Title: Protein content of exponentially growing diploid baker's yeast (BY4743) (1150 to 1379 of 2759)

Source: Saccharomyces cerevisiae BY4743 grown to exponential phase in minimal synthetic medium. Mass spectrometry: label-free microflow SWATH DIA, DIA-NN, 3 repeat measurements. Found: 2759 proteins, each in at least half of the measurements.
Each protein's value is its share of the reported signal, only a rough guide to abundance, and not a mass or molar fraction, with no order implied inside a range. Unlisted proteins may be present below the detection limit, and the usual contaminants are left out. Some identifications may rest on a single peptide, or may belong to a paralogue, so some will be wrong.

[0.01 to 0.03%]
Gene,Protein id,Protein
AAH1,P53909,Adenine deaminase
AAP1,P37898,Alanine/arginine aminopeptidase
ABF1,P14164,ARS-binding factor 1
ACP1,P32463,"Acyl carrier protein, mitochondrial"
ADH5,P38113,Alcohol dehydrogenase 5
AKR1,P39010,Palmitoyltransferase AKR1
ALD3,P54114,Aldehyde dehydrogenase [NAD(P)+] 2
ALF1,P53904,Tubulin-specific chaperone B
AMD1,P15274,AMP deaminase
APD1,P38281,Actin patches distal protein 1
ARP4,P80428,Actin-related protein 4
ATG42,P38109,Vacuolar serine-type carboxypeptidase ATG42
ATP18,P81450,"ATP synthase subunit J, mitochondrial"
ATP19,P81451,"ATP synthase subunit K, mitochondrial"
ATP25,Q03153,"ATPase synthesis protein 25, mitochondrial"
BET3,P36149,Trafficking protein particle complex subunit BET3
BIO4,P53630,Dethiobiotin synthetase
BMS1,Q08965,Ribosome biogenesis protein BMS1
BNA4,P38169,Kynurenine 3-monooxygenase
BRO1,P48582,Vacuolar-sorting protein BRO1
BRX1,Q08235,Ribosome biogenesis protein BRX1
BUR6,P40096,Negative cofactor 2 complex subunit alpha
CAB4,P53332,Phosphopantetheine adenylyltransferase
CAR2,P07991,Ornithine aminotransferase
CBF1,P17106,Centromere-binding protein 1
CDC31,P06704,Cell division control protein 31
CDC36,P06100,General negative regulator of transcription subunit 2
CET1,O13297,mRNA-capping enzyme subunit beta
CEX1,Q12453,Cytoplasmic export protein 1
CHO1,P08456,CDP-diacylglycerol--serine O-phosphatidyltransferase
CIR2,Q08822,"Probable electron transfer flavoprotein-ubiquinone oxidoreductase, mitochondrial"
CKB1,P43639,Casein kinase II subunit beta
CMK1,P27466,Calcium/calmodulin-dependent protein kinase I
COX8,P04039,"Cytochrome c oxidase subunit 8, mitochondrial"
COY1,P34237,Protein CASP
CPR2,P23285,Peptidyl-prolyl cis-trans isomerase B
CPT1,P17898,Cholinephosphotransferase 1
CSL4,P53859,Exosome complex component CSL4
CWH41,P53008,Mannosyl-oligosaccharide glucosidase
CYC3,P06182,Holocytochrome-c synthase
CYC8,P14922,General transcriptional corepressor CYC8
DBP9,Q06218,ATP-dependent RNA helicase DBP9
DDI1,P40087,DNA damage-inducible protein 1
DDP1,Q99321,Diphosphoinositol polyphosphate phosphohydrolase DDP1
DJP1,P40564,DnaJ-like protein 1
DPL1,Q05567,Sphingosine-1-phosphate lyase
DRS1,P32892,ATP-dependent RNA helicase DRS1
DSD1,P53095,D-serine dehydratase
EAP1,P36041,Protein EAP1
EFM4,P40516,Protein-lysine N-methyltransferase EFM4
ELF1,P36053,Transcription elongation factor 1
ELP3,Q02908,Elongator complex protein 3
EMC2,P47133,ER membrane protein complex subunit 2
ENT2,Q05785,Epsin-2
ERB1,Q04660,Ribosome biogenesis protein ERB1
ERG2,P32352,C-8 sterol isomerase ERG2
ERG28,P40030,Ergosterol biosynthetic protein 28
ERO1,Q03103,Endoplasmic oxidoreductin-1
ERP2,P39704,Protein ERP2
FAR8,Q05040,Factor arrest protein 8
FET5,P43561,Iron transport multicopper oxidase FET5
FIS1,P40515,Mitochondrial fission 1 protein
FMP46,P36141,"Putative redox protein FMP46, mitochondrial"
FMP52,P40008,"Protein FMP52, mitochondrial"
GCD2,P12754,Translation initiation factor eIF2B subunit delta
GDH2,P33327,NAD-specific glutamate dehydrogenase
GIM3,P53900,Prefoldin subunit 4
GIS2,P53849,Zinc finger protein GIS2
GLO1,P50107,Glyoxalase I
GNA1,P43577,Glucosamine 6-phosphate N-acetyltransferase
GOS1,P38736,Golgi SNAP receptor complex member 1
GPI16,P38875,GPI transamidase component GPI16
GPM2,Q12008,Phosphoglycerate mutase 2
GRX7,P38068,Monothiol glutaredoxin-7
HEM1,P09950,"5-aminolevulinate synthase, mitochondrial"
HGH1,P48362,Protein HGH1
HRR25,P29295,Casein kinase I homolog HRR25
IGO1,P53897,mRNA stability protein IGO1
ISN1,Q99312,IMP-specific 5'-nucleotidase 1
ISW1,P38144,ISWI chromatin-remodeling complex ATPase ISW1
KRE33,P53914,RNA cytidine acetyltransferase
KRI1,P42846,Protein KRI1
KRR1,P25586,KRR1 small subunit processome component
LCB1,P25045,Serine palmitoyltransferase 1
LCB2,P40970,Serine palmitoyltransferase 2
LOA1,Q06508,Lysophosphatidic acid:oleoyl-CoA acyltransferase 1
LSG1,P53145,Large subunit GTPase 1
LSM2,P38203,LSM complex subunit LSM2
MAK21,Q12176,Ribosome biogenesis protein MAK21
MAS1,P10507,Mitochondrial-processing peptidase subunit beta
MCD4,P36051,GPI ethanolamine phosphate transferase 1
MCM5,P29496,Minichromosome maintenance protein 5
MDM38,Q08179,Mitochondrial distribution and morphology protein 38
MDN1,Q12019,Midasin
MEF1,P25039,"Elongation factor G, mitochondrial"
MET12,P46151,Methylenetetrahydrofolate reductase 1
MEU1,Q07938,S-methyl-5'-thioadenosine phosphorylase
MEX67,Q99257,mRNA export factor MEX67
MLP1,Q02455,Protein MLP1
MNN1,P39106,"Alpha-1,3-mannosyltransferase MNN1"
MNN11,P46985,"Probable alpha-1,6-mannosyltransferase MNN11"
MNN9,P39107,Mannan polymerase complexes subunit MNN9
MOT2,P34909,General negative regulator of transcription subunit 4
MRN1,Q08925,RNA-binding protein MRN1
MRP4,P32902,Small ribosomal subunit protein uS2m
MRS6,P32864,Rab proteins geranylgeranyltransferase component A
MSC7,P38694,Putative aldehyde dehydrogenase-like protein YHR039C
MSS116,P15424,"ATP-dependent RNA helicase MSS116, mitochondrial"
MYO3,P36006,Myosin-3
MYO5,Q04439,Myosin-5
NCE103,P53615,Carbonic anhydrase
NOC2,P39744,Nucleolar complex protein 2
NOG2,P53742,Nucleolar GTP-binding protein 2
NOP10,Q6Q547,H/ACA ribonucleoprotein complex subunit NOP10
NOP13,P53883,Nucleolar protein 13
NOP4,P37838,Nucleolar protein 4
NOP7,P53261,Pescadillo homolog
NPL4,P33755,Nuclear protein localization protein 4
NUP159,P40477,Nucleoporin NUP159
NUP57,P48837,Nucleoporin NUP57
OSH2,Q12451,Oxysterol-binding protein homolog 2
OST3,P48439,Dolichyl-diphosphooligosaccharide--protein glycosyltransferase subunit 3
PAR32,Q12515,Protein PAR32
PAT1,P25644,Deadenylation-dependent mRNA-decapping factor PAT1
PFY1,P07274,Profilin
PHO8,P11491,Repressible alkaline phosphatase
PHO85,P17157,Cyclin-dependent protein kinase PHO85
PIN4,P34217,RNA-binding protein PIN4
PLP2,Q12017,Phosducin-like protein 2
PNP1,Q05788,Purine nucleoside phosphorylase
PPX1,P38698,Polyphosphatase
PRM15,Q03262,Phosphoribomutase
PRO1,P32264,Glutamate 5-kinase
PRS2,P38620,Ribose-phosphate pyrophosphokinase 2
PSP1,P50896,Protein PSP1
PSP2,P50109,Protein PSP2
PTK2,P47116,Serine/threonine-protein kinase PTK2/STK2
PUF4,P25339,Pumilio homology domain family member 4
PUF6,Q04373,Pumilio homology domain family member 6
RDL2,Q08742,"Thiosulfate sulfurtransferase RDL2, mitochondrial"
RET3,P53600,Coatomer subunit zeta
RFC2,P40348,Replication factor C subunit 2
RFC3,P38629,Replication factor C subunit 3
RFS1,P38234,Protein RFS1
RGI1,P40043,Respiratory growth induced protein 1
RHO5,P53879,GTP-binding protein RHO5
RPA34,P47006,DNA-directed RNA polymerase I subunit RPA34
RPA43,P46669,DNA-directed RNA polymerase I subunit RPA43
RPA49,Q01080,DNA-directed RNA polymerase I subunit RPA49
RPB3,P16370,DNA-directed RNA polymerase II subunit RPB3
RPB4,P20433,DNA-directed RNA polymerase II subunit RPB4
RPB7,P34087,DNA-directed RNA polymerase II subunit RPB7
RPL31B,P0C2H9,Large ribosomal subunit protein eL31B
RPL39,P04650,Large ribosomal subunit protein eL39
RPS9B,P05755,Small ribosomal subunit protein uS4B
RQC2,Q12532,Ribosome quality control complex subunit 2
RRP12,Q12754,Ribosomal RNA-processing protein 12
RRP45,Q05636,Exosome complex component RRP45
RRP7,P25368,Ribosomal RNA-processing protein 7
RSR1,P13856,Ras-related protein RSR1
RTN2,Q12443,Reticulon-like protein 2
RTT102,P53330,Regulator of Ty1 transposition protein 102
RTT106,P40161,Histone chaperone RTT106
SCJ1,P25303,DnaJ-related protein SCJ1
SCP1,Q08873,Transgelin
SEC16,P48415,COPII coat assembly protein SEC16
SEY1,Q99287,Protein SEY1
SIN3,P22579,Transcriptional regulatory protein SIN3
SLY1,P22213,Protein SLY1
SMD3,P43321,Small nuclear ribonucleoprotein Sm D3
SML1,Q04964,Ribonucleotide reductase inhibitor protein SML1
SOD2,P00447,"Superoxide dismutase [Mn], mitochondrial"
SPC3,Q12133,Signal peptidase complex subunit 3
SPN1,Q06505,Transcription factor SPN1
SQT1,P35184,Ribosome assembly protein SQT1
SRP14,P38985,Signal recognition particle subunit SRP14
STH1,P32597,Nuclear protein STH1/NPS1
STU2,P46675,Protein STU2
STV1,P37296,"V-type proton ATPase subunit a, Golgi isoform"
SUR7,P54003,Protein SUR7
SVL3,Q03088,Styryl dye vacuolar localization protein 3
SWI3,P32591,SWI/SNF complex subunit SWI3
SXM1,Q04175,Importin beta SMX1
TAF12,Q03761,SAGA complex/transcription factor TFIID complex subunit TAF12
TAN1,P53072,tRNA acetyltransferase TAN1
TED1,P40533,Protein TED1
TFC7,Q12415,Transcription factor tau 55 kDa subunit
TIF4632,P39936,Eukaryotic initiation factor 4F subunit p130
TMA46,Q12000,Translation machinery-associated protein 46
TOM5,P80967,Mitochondrial import receptor subunit TOM5
TPO3,Q06451,Polyamine transporter 3
TRM1,P15565,"tRNA (guanine(26)-N(2))-dimethyltransferase, mitochondrial"
UBA2,P52488,Ubiquitin-activating enzyme E1-like
UBC9,P50623,SUMO-conjugating enzyme UBC9
UBP1,P25037,Ubiquitin carboxyl-terminal hydrolase 1
UBP15,P50101,Ubiquitin carboxyl-terminal hydrolase 15
UBR1,P19812,E3 ubiquitin-protein ligase UBR1
UBX4,P54730,UBX domain-containing protein 4
UFD1,P53044,Ubiquitin fusion degradation protein 1
UGA2,P38067,Succinate-semialdehyde dehydrogenase [NADP(+)]
URA10,P30402,Orotate phosphoribosyltransferase 2
URE2,P23202,Transcriptional regulator URE2
UTR4,P32626,Enolase-phosphatase E1
VPS27,P40343,Vacuolar protein sorting-associated protein 27
VTI1,Q04338,t-SNARE VTI1
YCF1,P39109,Metal resistance protein YCF1
YCK2,P23292,Casein kinase I homolog 2
YCR051W,P25631,Ankyrin repeat-containing protein YCR051W
YCR102C/YLR460C,P25608,Uncharacterized protein YCR102C
YDL086W,Q07505,Putative carboxymethylenebutenolidase
YFH1,Q07540,"Frataxin homolog, mitochondrial"
YGR250C,P53316,Uncharacterized RNA-binding protein YGR250C
YJR142W,P47173,Uncharacterized protein YJR142W
YKL069W,P36088,Free methionine-R-sulfoxide reductase
YLR361C-A,Q3E795,Uncharacterized protein YLR361C-A
YME1,P32795,Mitochondrial inner membrane i-AAA protease supercomplex subunit YME1
YMR295C,Q03559,Uncharacterized protein YMR295C
YMR31,P19955,"Alpha-ketoglutarate dehydrogenase subunit 4, mitochondrial"
YPI1,P43587,Type 1 phosphatases regulator YPI1
YTM1,Q12024,Ribosome biogenesis protein YTM1
ZPS1,Q12512,Protein ZPS1
ZRC1,P20107,Vacuolar zinc transporter ZRC1

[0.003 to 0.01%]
Symbol,Accession,Protein
MNN5,P46982,"Alpha-1,2-mannosyltransferase MNN5"
NUP133,P36161,Nucleoporin NUP133
PPT1,P53043,Serine/threonine-protein phosphatase T
RPB5,P20434,"DNA-directed RNA polymerases I, II, and III subunit RPABC1"
RPL29,P05747,Large ribosomal subunit protein eL29
TES1,P41903,Peroxisomal acyl-coenzyme A thioester hydrolase 1
TSR4,P25040,20S rRNA accumulation protein 4
YBR287W,P38355,Uncharacterized transporter YBR287W